== TG 15:1_16:1_18:1 ==

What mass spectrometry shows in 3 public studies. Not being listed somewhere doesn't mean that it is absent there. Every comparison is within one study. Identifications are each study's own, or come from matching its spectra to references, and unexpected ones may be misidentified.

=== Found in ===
- head (Drosophila melanogaster); 1 study
- Hep3B cells (Homo sapiens); 1 study
- ear skin (Mus musculus); 1 study